# PTP4A2 – Protein tyrosine phosphatase 4A2 in Gallus gallus

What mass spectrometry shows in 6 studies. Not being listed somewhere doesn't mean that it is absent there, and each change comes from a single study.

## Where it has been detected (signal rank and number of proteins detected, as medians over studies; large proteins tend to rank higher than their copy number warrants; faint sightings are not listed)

DT40 cells | no. 2100 of 5100 (2 studies, 1700 to 2400)
chondrogenic micromass culture | no. 2400 of 5900 (1 study)
brain | no. 2400 of 6300 (1 study)
liver | no. 2300 of 5300 (1 study)

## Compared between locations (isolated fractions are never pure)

migrasomes (collagen) vs cell body [Gallus gallus embryo cells]: 1.7× higher (n=3)